Snx7 Sorting nexin-7, Mus musculus [Q9CY18]

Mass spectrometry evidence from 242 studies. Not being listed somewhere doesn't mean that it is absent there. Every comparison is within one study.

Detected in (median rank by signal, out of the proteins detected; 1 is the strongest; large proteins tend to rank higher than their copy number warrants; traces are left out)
  cortical astrocytes [rank 760 of 6500 (1 study)]
  podocytes [rank 990 of 7400 (1 study)]
  lung fibroblasts [rank 1200 of 7100 (1 study)]
  pericytes [rank 1100 of 5000 (1 study)]
  tenocytes [rank 1500 of 6200 (1 study)]
  muscle stem cells [rank 1700 of 6900 (1 study)]
  CLU177 cells [rank 1500 of 4100 (1 study)]
  sciatic nerve [rank 1900 of 6400 (5 studies, 840 to 2000)]
  N9 microglia [rank 1900 of 6300 (1 study)]
  embryonic fibroblasts [rank 1800 of 5300 (24 studies, middle half 1500 to 2200)]
  dorsal root ganglion [rank 2200 of 7900 (3 studies, 1300 to 2700)]
  calvarial osteoblasts [rank 1800 of 4800 (1 study)]
  large intestine [rank 2200 of 7300 (1 study)]
  iKras PDAC cells [rank 1900 of 5100 (1 study)]
  kidney tubules [rank 2100 of 6100 (2 studies, 1900 to 2400)]
  GT1-7 cells [rank 1700 of 3700 (1 study)]
  cortical GFP-negative cells [rank 2000 of 4700 (1 study)]
  kidney [rank 2300 of 5800 (20 studies, middle half 1500 to 2800)]
  small intestine [rank 2400 of 6000 (2 studies, 1100 to 3600)]
  colon [rank 3000 of 8800 (3 studies, 2900 to 4800)]
  intestine [rank 2800 of 7600 (3 studies, 1900 to 3200)]
  fibroblasts [rank 2600 of 6400 (2 studies, 1900 to 3300)]
  primary neurons [rank 3200 of 9200 (1 study)]
  gonadal adipose tissue [rank 2700 of 6400 (1 study)]
  NSC-34 cells [rank 2700 of 6300 (1 study)]
  NIH-3T3 cells [rank 2600 of 5800 (4 studies, 2100 to 3500)]
  diaphragm [rank 2700 of 6100 (1 study)]
  cortex [rank 3000 of 6700 (1 study)]
  glomerular endothelial cells [rank 2300 of 4000 (1 study)]
  jejunum [rank 3000 of 6700 (2 studies, 2400 to 3700)]
  ileum [rank 2900 of 6100 (1 study)]
  alveolar type 2 cells [rank 2300 of 3700 (1 study)]
  cecum [rank 2500 of 4200 (1 study)]
  pancreatic cancer cells [rank 3200 of 7100 (1 study)]
  liver [rank 2900 of 5900 (38 studies, middle half 2500 to 3700)]
  C2C12 cells [rank 3000 of 6100 (2 studies, 2300 to 3700)]
  IMG microglial cells [rank 3400 of 7700 (2 studies, 2700 to 4100)]
  macrophages [rank 2900 of 5500 (2 studies, 2600 to 3200)]
  bone marrow-derived macrophages [rank 3100 of 6200 (5 studies, 1400 to 5000)]
  C2C12 myotubes [rank 2800 of 5300 (2 studies, 1800 to 3900)]
  glomeruli [rank 3900 of 9700 (1 study)]
  visceral adipose tissue [rank 3100 of 6400 (2 studies, 2200 to 4100)]
  proximal colon [rank 3000 of 5900 (1 study)]
  glomerulus [rank 2600 of 4200 (3 studies, 2500 to 3300)]
  colon epithelial cells [rank 3100 of 5800 (4 studies, 2400 to 3200)]
  cancer-associated fibroblasts [rank 3000 of 5500 (1 study)]
  BV-2 cells [rank 3600 of 8100 (1 study)]
  aorta [rank 2700 of 4600 (2 studies, 2500 to 3000)]
  cerebral cortex [rank 3400 of 7000 (5 studies, 2200 to 4200)]
  hippocampus [rank 3300 of 6600 (12 studies, middle half 2900 to 3600)]
  brain [rank 3400 of 6900 (17 studies, middle half 3200 to 4400)]
  mIMCD3 cells [rank 3100 of 5400 (1 study)]
  Hepa 1-6 cells [rank 3700 of 7800 (1 study)]
  subcutaneous white adipose tissue [rank 3300 of 6100 (3 studies, 2600 to 5100)]
  prefrontal cortex [rank 3300 of 6300 (2 studies, 3000 to 3700)]
  intestinal epithelial cells [rank 3600 of 7300 (1 study)]
  small intestine epithelium [rank 2800 of 4200 (2 studies, 2300 to 3300)]
  immortalized macrophages [rank 3000 of 4900 (1 study)]
  lung adenocarcinoma cells [rank 3200 of 5500 (1 study)]
  paw skin [rank 3600 of 6900 (2 studies, 3500 to 3700)]
  B16 cells [rank 3200 of 5600 (1 study)]
  pancreas [rank 3900 of 7900 (1 study)]
  thoracic aorta [rank 3900 of 7900 (1 study)]
  gonadal white adipocytes [rank 3800 of 7600 (1 study)]
  subcutaneous adipose tissue [rank 4100 of 8700 (1 study)]
  hepatoma cells [rank 4100 of 8600 (1 study)]
  epididymal white adipose tissue [rank 3400 of 6100 (2 studies, 2600 to 4300)]
  cultured microglia [rank 3700 of 7000 (1 study)]
  lung [rank 3700 of 6600 (11 studies, middle half 2500 to 4500)]
  primary hepatocytes [rank 3200 of 4900 (2 studies, 3100 to 3300)]
  B16-F10 cells [rank 3900 of 7400 (1 study)]
  hypothalamus [rank 3900 of 7100 (2 studies, 3600 to 4100)]
  hippocampal neurons [rank 3900 of 7300 (2 studies, 3300 to 4500)]
  testis [rank 3900 of 7200 (3 studies, 3300 to 4500)]
  midbrain [rank 3300 of 5100 (1 study)]
  E0771 cells [rank 3600 of 6000 (1 study)]
  intestinal organoids [rank 3400 of 5300 (2 studies, 3100 to 3800)]
  skin [rank 3500 of 5500 (2 studies, 1800 to 5200)]
  heart left ventricle [rank 3400 of 5100 (1 study)]
  hepatocytes [rank 4000 of 7100 (2 studies, 3700 to 4200)]
  peritoneal macrophages [rank 3900 of 6800 (1 study)]
  distal colon [rank 3700 of 6000 (1 study)]
  forebrain [rank 4200 of 7600 (1 study)]
  primary myoblasts [rank 3700 of 6000 (1 study)]
  pancreatic islets [rank 4400 of 8400 (3 studies, 3100 to 5200)]
  cortical neurons [rank 4300 of 7700 (2 studies, 3800 to 4700)]
  striatum [rank 3800 of 6100 (6 studies, 2800 to 5200)]
  nucleus accumbens [rank 3600 of 5400 (1 study)]
  CD8+ T cells [rank 4400 of 7700 (1 study)]
  left atrium [rank 3700 of 5500 (1 study)]
  skin fibroblasts [rank 3700 of 5400 (1 study)]
  liver sinusoidal endothelial cells [rank 4000 of 6500 (1 study)]
  right atrium [rank 3700 of 5500 (1 study)]
  ML-1 cells [rank 4400 of 7100 (1 study)]
  kidney glomerulus [rank 4900 of 8800 (1 study)]
  mini-oocytes [rank 4100 of 6000 (1 study)]
  heart [rank 4300 of 6600 (2 studies, 4100 to 4600)]
  brown adipose tissue [rank 4900 of 7900 (1 study)]
  thalamus [rank 5300 of 8800 (1 study)]
  spleen [rank 5500 of 8600 (3 studies, 3700 to 5600)]
  stomach [rank 5200 of 7700 (3 studies, 2800 to 5500)]

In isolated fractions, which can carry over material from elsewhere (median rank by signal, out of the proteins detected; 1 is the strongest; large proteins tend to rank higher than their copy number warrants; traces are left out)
  primary myoblasts, cytoplasm [rank 910 of 3800 (1 study)]
  cortical neuron neurites, neurites [rank 1100 of 4500 (1 study)]
  kidney, nuclear extract [rank 2000 of 7200 (1 study)]
  cerebral cortex, synaptoneurosomes [rank 2500 of 8600 (1 study)]

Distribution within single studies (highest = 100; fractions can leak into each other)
  kidney 100, liver 98, brain 37
  BV-2 cells 100, cultured microglia 71, microglia 5
  cerebral cortex 100, hippocampus 82, cerebellum 33
  kidney 100, brain 65, liver 54
  kidney 100, small intestine 93, large intestine 48, liver 46, down to bone marrow 16
  sciatic nerve 100, dorsal root ganglion 66, paw skin 41, dorsal spinal cord 39

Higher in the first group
  medium from Atg7 knockout adipocytes vs medium from wild type adipocytes, both on high-fat diet — medium conditioned for 24 h by gonadal white adipose tissue adipocytes from high-fat-diet-fed mice — 1.6x (n=4)
  heterozygous Chchd10 mutant knock-in vs wild type — heart tissue of mice — 2x (n=4)
  Pam3CSK4 priming then transfected Kdo2-lipid A vs untreated — immortalized bone-marrow-derived macrophages from mice — 1.7x (n=3)
  differentiated enterocyte-like state (Wnt inhibition with IWP-2) vs crypt-like state (Wnt stimulation with CHIR99021) — mini-gut organoids grown from mouse Lgr5+ intestinal stem cells in Matrigel — 1.6x (n=3)
  differentiated (Wnt inhibition, IWP-2) vs crypt-like (Wnt stimulation, CHIR99021) — mini-gut organoids grown in Matrigel from mouse Lgr5+ intestinal stem cells — 1.7x (n=3)
  ethanol vs untreated, in Bbs4 knockout cells — mouse kidney medullary (KM) cells — quantified only in Bbs4 KO EtOH (n=3)
  Slc6a6 (TauT) knockout vs wild type — Lin-negative leukemia stem cells sorted from spleens of leukemic mice — 1.7x (n=5)
  hepatocyte-specific Atg7 knockout vs control — cytoplasmic fraction of livers from 3-month-old C57BL/6 mice — 2.3x
  hepatocyte Atg7 knockout with p62 S351A vs control — cytoplasmic fraction of livers from 3-month-old C57BL/6 mice — 1.9x
  bleomycin-induced fibrosis at day 28 vs healthy day 0 — lung tissue of mice — 1.8x (n=4)

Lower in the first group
  trametinib plus nintedanib (3 days) vs untreated — secreted proteins in concentrated culture supernatant of mouse 9091 pancreatic cancer cells — 3x (n=3)
  trametinib plus nintedanib (7 days) vs untreated — secreted proteins in concentrated culture supernatant of mouse 9091 pancreatic cancer cells — 2.1x (n=3)
  FOXO inhibitor vs none, both with L-carnitine under mTOR inhibitor for 5 days — single pre-implantation mouse embryos — 2.1x (n=5)
  wild-type C. rodentium-attached cells (6 dpi) vs uninfected — EpCAM+ colonic epithelial cells sorted from distal colon of C57BL/6 mice — 1.5x (n=3)
  CRM12 C. rodentium-attached cells (6 dpi) vs uninfected — EpCAM+ colonic epithelial cells sorted from distal colon of C57BL/6 mice — 1.7x (n=3)
  LPS (6 h) vs untreated, in MARCKS knockout cells — immortalized mouse macrophages with CRISPR MARCKS knockout — 1.6x (n=3)
  wild-type Citrobacter rodentium infection vs uninfected — intestinal epithelial cells isolated from the colon of mice — 1.3x (n=2)
  unilateral ureteral obstruction vs sham operation — kidney of adult mice — 2.1x (n=5)
  p62 T352A knock-in vs p62 wild type, both with hepatocyte Atg7 knockout — cytoplasmic fraction of livers from 3-month-old C57BL/6 mice — 2.3x
  IgE and IL-4 vs untreated — cultured primary mouse mast cells — 1.6x (n=4)
  tirapazamine-resistant subline (kept in 5 µM tirapazamine) vs parental line — mouse MH22a hepatoma cells — 1.5x (n=3)
  cycloheximide vs control — mouse NIH/3T3 fibroblasts — 1.7x (n=4)
  14-week-old vs 4-week-old females — sciatic nerve of C57BL/6J mice — 1.7x (n=3)
  imiquimod with vehicle gel vs vehicle gel only — back skin of adult mice — 1.5x (n=6)
  smooth muscle-specific LRP1 knockout vs wild type — superior mesenteric artery of 14-week-old mice — 2.4x (n=4)

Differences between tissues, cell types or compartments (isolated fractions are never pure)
  GFP-positive interneurons vs GFP-negative cells, both sham — Mus musculus — 2.5x lower (n=6)
  distal vs proximal colon epithelium — Mus musculus — 2x lower (n=4)
  dorsal spinal cord vs dorsal root ganglia — Mus musculus — 1.6x lower (n=6)
  cranial vs spinal motor neurons, both untreated at 0 h — Mus musculus — 1.6x higher (n=2)
  kidney vs brain — Mus musculus — 2.7x higher (n=2)
  kidney vs brain — Mus musculus — 1.5x higher (n=2)
  kidney vs liver, ZT4 — Mus musculus nuclear extract — 2.9x higher (n=3)
  kidney vs liver, ZT7 — Mus musculus nuclear extract — 2.7x higher (n=3)
  kidney vs liver, ZT10 — Mus musculus nuclear extract — 2.4x higher (n=3)
  liver vs brain — Mus musculus — 2.7x higher (n=2)
  lung vs liver, ZT7 — Mus musculus nuclear extract — 1.8x higher (n=3)
  mesangial cells vs endothelial cells — Mus musculus — quantified only in endothelial (n=5)
  podocytes vs endothelial cells — Mus musculus — quantified only in endothelial (n=5)

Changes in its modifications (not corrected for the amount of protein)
  S10 phosphorylation (UID99972): 0.1 Gy X-rays vs unirradiated, 0.5 h after irradiation — mouse IB10 embryonic stem cells — 2.9x lower (n=6)
  S11 phosphorylation (UID99973): 0.1 Gy X-rays vs unirradiated, 0.5 h after irradiation — mouse IB10 embryonic stem cells — 2.5x lower (n=6)
  S8 phosphorylation (UID99971): 0.1 Gy X-rays vs unirradiated, 0.5 h after irradiation — mouse IB10 embryonic stem cells — 2.3x lower (n=6)